RAB35, Ras-related protein Rab-35, Homo sapiens (entries 1 to 255 of 1021)

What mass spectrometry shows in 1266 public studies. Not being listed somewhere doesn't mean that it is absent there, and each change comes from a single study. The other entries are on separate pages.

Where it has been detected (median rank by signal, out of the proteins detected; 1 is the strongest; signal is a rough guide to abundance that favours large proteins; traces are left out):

- SK-MEL-2 cells [#55 of 6600 (1 study)]
- iPSC-derived cardiomyocyte differentiation culture [#81 of 4400 (1 study)]
- EGI-1 cells [#120 of 5800 (1 study)]
- differentiated neurons [#91 of 3200 (1 study)]
- cholangiocytes [#170 of 7500 (1 study)]
- neuroepithelial stem cells [#120 of 3200 (1 study)]
- temporal cortex [#150 of 4800 (2 studies, 62 to 230)]
- placenta [#130 of 2500 (1 study)]
- infected red blood cells (Plasmodium falciparum with Homo sapiens) [#110 of 1900 (1 study)]
- parietal cortex [#160 of 3700 (1 study)]
- temporal lobe [#190 of 3800 (1 study)]
- aortic valve [#200 of 3800 (1 study)]
- medulla oblongata [#170 of 2900 (1 study)]
- iPSC-derived endothelial cells [#260 of 6700 (1 study)]
- vertebra [#280 of 5700 (1 study)]
- occipital cortex [#230 of 3800 (1 study)]
- seminal vesicle [#170 of 1800 (1 study)]
- iPSC-derived dopaminergic neurons [#380 of 8800 (1 study)]
- vertebra bone marrow [#340 of 5400 (1 study)]
- pancreatic β-like cell spheroids [#230 of 2400 (1 study)]
- pelvis [#350 of 5400 (1 study)]
- MFM223 and MDA-MB-231 cells [#400 of 6900 (1 study)]
- endometrium [#360 of 4000 (1 study)]
- anus [#320 of 2600 (1 study)]
- pelvis bone marrow [#470 of 5500 (1 study)]
- astrocytes [#400 of 4000 (3 studies, 240 to 1400)]
- perirhinal cortex [#450 of 4900 (1 study)]
- entorhinal cortex [#500 of 4800 (1 study)]
- ReN-derived astrocytes [#360 of 2300 (1 study)]
- skull bone marrow [#500 of 4300 (1 study)]
- MEG-01 cells [#650 of 7300 (2 studies, 310 to 1000)]
- KM12C cells [#640 of 6800 (1 study)]
- blood [#450 of 3400 (1 study)]
- BJ fibroblasts [#390 of 2500 (1 study)]
- tumor interstitial fluid [#380 of 2200 (1 study)]
- CA1 region of hippocampus [#600 of 5300 (1 study)]
- skull [#550 of 4200 (2 studies, 330 to 770)]
- motor cortex [#470 of 3000 (1 study)]
- KM12SM cells [#700 of 6700 (1 study)]
- cerebellum [#550 of 3700 (5 studies, 210 to 1500)]
- LX-2 cells [#780 of 7300 (2 studies, 250 to 1300)]
- skin tumor [#740 of 6500 (1 study)]
- Huh7 cells (Homo sapiens with SARS coronavirus) [#760 of 6500 (1 study)]
- prostate [#650 of 4700 (2 studies, 280 to 1000)]
- CD4+ T cells [#840 of 7700 (3 studies, 190 to 2100)]
- synovial fluid [#210 of 490 (1 study)]
- CD8+ CAR-T cells [#780 of 6400 (1 study)]
- limbal epithelial stem cells [#630 of 4100 (1 study)]
- RPMI-8226 cells [#780 of 6200 (2 studies, 120 to 1400)]
- dentate gyrus [#690 of 4900 (1 study)]
- nasal mucosa [#630 of 4000 (1 study)]
- mammary xenograft tumor (Homo sapiens with Mus musculus) [#910 of 8100 (1 study)]
- HMy2.C1R cells [#900 of 7700 (1 study)]
- KM12L4a cells [#780 of 5600 (1 study)]
- CD4+ CAR-T cells [#740 of 5100 (1 study)]
- HCT-15 cells [#800 of 5900 (2 studies, 710 to 900)]
- IMR-90 cells [#920 of 7500 (1 study)]
- appendix [#490 of 2000 (1 study)]
- thyroid [#520 of 2200 (1 study)]
- microglia [#940 of 7200 (1 study)]
- BLM cells [#990 of 7700 (1 study)]
- retina [#720 of 4100 (2 studies, 310 to 1100)]
- cerebral cortex [#840 of 5500 (5 studies, 580 to 1200)]
- Ewing sarcoma cells [#980 of 7300 (1 study)]
- SK-MEL-147 cells [#1000 of 8000 (1 study)]
- prostate cancer cells [#1100 of 8400 (2 studies, 900 to 1200)]
- BEAS-2B cells [#850 of 5200 (2 studies, 630 to 1100)]
- brain microvascular endothelial cells [#830 of 4900 (5 studies, 350 to 2100)]
- glioblastoma cells [#1000 of 6800 (4 studies, 860 to 3600)]
- tonsil [#730 of 3600 (2 studies, 190 to 1300)]
- pheochromocytoma cells [#740 of 3600 (1 study)]
- intermediate monocytes [#780 of 4100 (1 study)]
- H1944 cells [#630 of 2700 (1 study)]
- endothelial cells [#810 of 4300 (1 study)]
- AGS cells [#900 of 5300 (3 studies, 770 to 2400)]
- HEK293 Flp-In cells [#1200 of 8400 (1 study)]
- placental villi [#720 of 3200 (1 study)]
- coronary artery endothelial cells [#880 of 4700 (3 studies, 430 to 1200)]
- ML-2 cells [#980 of 5800 (1 study)]
- Flp-In T-REx 293 cells [#1200 of 8300 (1 study)]
- SNU-423 cells [#1100 of 6600 (1 study)]
- A673 cells [#1000 of 5900 (2 studies, 750 to 1300)]
- iPSC-derived astrocytes [#1100 of 6800 (4 studies, 280 to 1800)]
- neurons [#1000 of 5800 (1 study)]
- bile duct [#930 of 4600 (1 study)]
- MEL202 R625G-DEG cells [#1200 of 7900 (1 study)]
- MCF7 and T47D cells [#1200 of 7400 (1 study)]
- KMS-34 cells [#940 of 4700 (1 study)]
- trophectoderm-like cells [#1300 of 8600 (1 study)]
- myospheres [#690 of 2500 (1 study)]
- meninges [#740 of 2800 (2 studies, 310 to 1200)]
- Huh7 cells (Homo sapiens with MERS coronavirus) [#1200 of 6900 (1 study)]
- premotor cortex [#860 of 3700 (1 study)]
- carotid atherosclerotic plaque [#940 of 4400 (1 study)]
- colon goblet cells [#1200 of 6800 (1 study)]
- double-positive cells [#1100 of 5800 (1 study)]
- A549 cells (Homo sapiens with Human adenovirus C serotype 5) [#1100 of 5600 (1 study)]
- brainstem [#900 of 4000 (1 study)]
- U-87 MG cells [#1000 of 4900 (2 studies, 390 to 1600)]
- LGG275 astrocytoma cells [#1000 of 5300 (1 study)]
- telencephalic organoids [#1100 of 5900 (1 study)]
- gingival crevicular fluid (Homo sapiens with microbial community) [#710 of 2500 (1 study)]
- white matter [#730 of 2600 (5 studies, 240 to 1100)]
- iPSC-derived midbrain dopaminergic neurons [#1200 of 6800 (2 studies, 1000 to 1300)]
- ovary [#870 of 3600 (2 studies, 190 to 1500)]
- transplanted colon organoids [#1000 of 4700 (1 study)]
- thoracic aorta [#1200 of 6800 (1 study)]
- iPSC-derived microglia [#1200 of 6500 (3 studies, 650 to 1600)]
- pleura [#1100 of 5500 (1 study)]
- epidermal keratinocytes [#860 of 3400 (2 studies, 820 to 900)]
- Merkel cell carcinoma xenograft tumor (Homo sapiens with Mus musculus) [#1500 of 11000 (1 study)]
- neutrophils [#820 of 3100 (4 studies, 790 to 1100)]
- surgical drain fluid [#610 of 1700 (1 study)]
- drain fluid [#580 of 1500 (1 study)]
- amniotic fluid cells [#780 of 2700 (1 study)]
- bone marrow stromal stem cells [#920 of 3700 (1 study)]
- Mast97 cells [#1400 of 8700 (1 study)]
- N/TERT-1 keratinocytes [#1300 of 6900 (1 study)]
- U1 cells (Homo sapiens with Human immunodeficiency virus 1) [#1200 of 6400 (1 study)]
- KCNR cells [#1400 of 8700 (1 study)]
- cardiac fibroblasts [#980 of 3900 (1 study)]
- MAST109 cells [#1500 of 8700 (1 study)]
- mitral valve [#850 of 3000 (1 study)]
- HT-1080 cells [#1100 of 5000 (5 studies, 1100 to 2700)]
- T2 cells [#1100 of 4700 (1 study)]
- skin mast cells [#850 of 2900 (1 study)]
- proximal tubular epithelial cells [#1300 of 6400 (1 study)]
- CD8+ T cell clones [#850 of 2800 (1 study)]
- SEM cells [#1400 of 8100 (1 study)]
- frontal lobe [#870 of 3000 (1 study)]
- MOLM-13 cells [#1200 of 5800 (3 studies, 1200 to 1800)]
- cervical squamous cell carcinoma cells [#1300 of 6300 (1 study)]
- RD cells [#1400 of 7700 (2 studies, 1100 to 1700)]
- substantia nigra [#1100 of 4800 (3 studies, 560 to 2300)]
- trophoblast stem cells [#1200 of 5200 (2 studies, 640 to 1700)]
- H460 cells [#1100 of 4800 (2 studies, 370 to 1900)]
- SW1463 cells [#1500 of 8600 (1 study)]
- semen [#690 of 1800 (1 study)]
- LPS141 cells [#1500 of 8200 (1 study)]
- gastric cancer cell lines [#1400 of 7500 (1 study)]
- H1299 cells [#1400 of 7500 (2 studies, 1200 to 1700)]
- CD8+ T cells [#830 of 2500 (2 studies, 750 to 900)]
- prefrontal cortex [#670 of 1600 (3 studies, 650 to 900)]
- KM12 cells [#1200 of 5500 (2 studies, 1200 to 1300)]
- Hep3B2.1-7 cells [#1400 of 6600 (1 study)]
- RC-K8 cells [#1500 of 7800 (1 study)]
- monocyte-derived macrophages [#1200 of 5000 (8 studies, middle half 1000 to 1700)]
- macrophages [#1000 of 3600 (2 studies)]
- iPSC-derived neural cells [#1500 of 8300 (1 study)]
- esophagus [#1300 of 5900 (2 studies, 930 to 1700)]
- OPM-2 cells [#1500 of 8100 (1 study)]
- UT-7 cells [#1300 of 5900 (1 study)]
- HFF-1 cells [#1300 of 5400 (3 studies, 850 to 2500)]
- adipose tissue mast cells [#930 of 3000 (1 study)]
- MCF7-TR cells [#960 of 3100 (1 study)]
- OV231 cells [#1500 of 7200 (1 study)]
- MV4-11 cells [#1400 of 6300 (6 studies, 970 to 2500)]
- HD-MB03 cells [#1100 of 4300 (2 studies, 220 to 2100)]
- HMEC-1 cells [#1000 of 3300 (1 study)]
- frontal cortex [#1000 of 3700 (5 studies, 180 to 1800)]
- SW620 cells [#1400 of 6700 (4 studies, 890 to 1900)]
- cultured cancer cells [#1600 of 8300 (1 study)]
- iPSC-derived neurons [#1400 of 6800 (6 studies, 360 to 4300)]
- GP2d cells [#1400 of 6200 (1 study)]
- intrahepatic cholangiocarcinoma cell lines [#900 of 2700 (1 study)]
- Huh1 cells [#1300 of 5900 (2 studies, 950 to 1700)]
- iPSC-derived cardioids [#1200 of 4600 (1 study)]
- hepatic stellate cells [#1400 of 6400 (1 study)]
- colorectal cancer organoids [#1400 of 6200 (3 studies, 1400 to 1500)]
- melanoma [#1500 of 7300 (3 studies, 1300 to 2700)]
- iPSC-derived macrophages [#1200 of 4500 (4 studies, 85 to 1700)]
- K562 cells [#1400 of 6000 (20 studies, middle half 1200 to 2000)]
- hCMEC/D3 cells [#1300 of 5500 (2 studies, 790 to 1800)]
- endothelial colony forming cells [#1600 of 8300 (1 study)]
- HUVEC [#1400 of 6300 (6 studies, 260 to 1800)]
- bile [#800 of 2000 (2 studies, 490 to 1100)]
- retinal pigment epithelium [#1500 of 7100 (1 study)]
- cardiac endothelial cells [#1600 of 8400 (1 study)]
- Calu-3 cells [#1500 of 7400 (2 studies, 1400 to 1700)]
- lung microvascular endothelial cells [#1200 of 4600 (1 study)]
- SH-SY5Y cells [#1500 of 7300 (14 studies, middle half 980 to 1900)]
- T cells [#1100 of 3700 (7 studies, 340 to 1800)]
- Flp-In 293 cells [#1600 of 7700 (1 study)]
- liver metastasis [#1500 of 7000 (1 study)]
- Huh7 cells [#1500 of 7300 (10 studies, middle half 1100 to 2800)]
- A549 cells (Homo sapiens with Influenza A virus) [#1500 of 7100 (4 studies, 790 to 1600)]
- dermal fibroblasts [#1300 of 5700 (9 studies, middle half 1100 to 1800)]
- BE(2)-C cells [#1300 of 5400 (2 studies, 650 to 2000)]
- LM3 cells [#1300 of 5300 (1 study)]
- liver sinusoidal endothelial cells [#1500 of 6800 (1 study)]
- differentiated neural progenitor cells [#1400 of 5900 (1 study)]
- SD-1 cells [#1400 of 5700 (1 study)]
- 293T cells (Homo sapiens with Severe acute respiratory syndrome coronavirus 2) [#1600 of 7600 (1 study)]
- olfactory bulb [#1000 of 3000 (2 studies, 580 to 1400)]
- GAMG cells [#1500 of 7000 (2 studies, 1400 to 1600)]
- cerebellar cortex [#710 of 1500 (1 study)]
- T24 cells [#1400 of 5700 (3 studies, 1100 to 1400)]
- red blood cells [#540 of 840 (3 studies, 200 to 590)]
- DU145 cells [#1500 of 6200 (2 studies, 820 to 2100)]
- BT40 cells [#1300 of 4600 (1 study)]
- blood outgrowth endothelial cells [#1700 of 8300 (1 study)]
- Ishikawa cells [#1400 of 5400 (2 studies, 1300 to 1400)]
- NCI-H2030 cells [#1400 of 5600 (2 studies, 77 to 2700)]
- PSN1 cells [#1800 of 8900 (1 study)]
- olfactory mucosa [#1100 of 3300 (1 study)]
- adrenal gland [#1500 of 6300 (3 studies, 160 to 1500)]
- THP-1 cells [#1400 of 5900 (13 studies, middle half 1100 to 1900)]
- aortic endothelial cells [#1500 of 6100 (2 studies, 1100 to 1800)]
- skin [#1100 of 3600 (8 studies, middle half 1000 to 1600)]
- choroid plexus organoids [#1500 of 6300 (1 study)]
- fibroblasts (Homo sapiens with Human betaherpesvirus 5) [#1600 of 6900 (1 study)]
- placental villi (Homo sapiens with Zika virus) [#1100 of 3200 (1 study)]
- HFE145 cells [#930 of 2400 (1 study)]
- umbilical vein endothelial cells [#1400 of 5400 (5 studies, 1100 to 3000)]
- cortical organoids [#1300 of 4900 (4 studies, 1100 to 1800)]
- Calu-3 cells (Homo sapiens with Severe acute respiratory syndrome coronavirus 2) [#1600 of 7400 (4 studies, 1400 to 2100)]
- MelJuSo cells [#1400 of 5000 (2 studies, 800 to 1900)]
- astrocytes (Homo sapiens with Severe acute respiratory syndrome coronavirus 2) [#1400 of 5600 (1 study)]
- hepatocyte-like cells [#1100 of 3300 (1 study)]
- SKOV3-IP1 cells [#1500 of 6300 (1 study)]
- liver endothelial cells [#1800 of 8400 (1 study)]
- pancreas [#1500 of 6200 (3 studies, 690 to 3100)]
- breast cell lines [#930 of 2300 (1 study)]
- astrocytes (Homo sapiens with Human immunodeficiency virus 1 with Severe acute respiratory syndrome coronavirus 2) [#1400 of 5600 (1 study)]
- exocrine pancreas [#1500 of 5800 (2 studies, 1400 to 1500)]
- C-33 A cells [#710 of 1400 (1 study)]
- RCC4 cells [#1500 of 6300 (1 study)]
- DAOY cells [#1500 of 5900 (2 studies, 1300 to 1700)]
- PC-3 and PC-3M cells [#990 of 2600 (1 study)]
- bronchoalveolar lavage fluid [#1300 of 4600 (1 study)]
- LS1034 cells [#1700 of 7900 (1 study)]
- EA.hy926 cells [#1700 of 7900 (2 studies, 920 to 2500)]
- heart [#950 of 2400 (4 studies, 370 to 1700)]
- 1BR3-hTERT cells [#1700 of 7400 (1 study)]
- H441 cells [#1700 of 7600 (3 studies, 67 to 2400)]
- SNU-387 cells [#1600 of 6300 (2 studies, 1200 to 2000)]
- brain endothelial cells [#1800 of 8500 (1 study)]
- WM239A cells [#1700 of 7200 (1 study)]
- VCaP cells [#1600 of 6300 (2 studies, 1500 to 1600)]
- myocardium [#1000 of 2800 (1 study)]
- HT-29 cells [#1700 of 7100 (6 studies, 1200 to 2800)]
- cerebral organoids [#1500 of 6100 (7 studies, 600 to 2800)]
- SF188 cells [#1000 of 2800 (1 study)]
- placenta barrier model [#1600 of 7000 (1 study)]
- medulloblastoma tumor [#1800 of 8300 (1 study)]
- dorsolateral prefrontal cortex [#1100 of 2800 (1 study)]
- THP-1 macrophages [#1400 of 4800 (8 studies, middle half 1000 to 1800)]
- pericytes [#1600 of 6500 (1 study)]
- peripheral blood mononuclear cells [#1500 of 5900 (5 studies, 1300 to 2500)]
- Jurkat cells [#1600 of 6500 (13 studies, middle half 1400 to 2900)]
- SU.86.86 cells [#1800 of 7900 (1 study)]
- lung endothelial cells [#1800 of 8500 (1 study)]
- valve interstitial cells [#1700 of 7600 (1 study)]
- bone marrow mesenchymal stromal cells [#1400 of 4800 (2 studies, 880 to 1900)]
- induced hepatocytes [#1500 of 5900 (1 study)]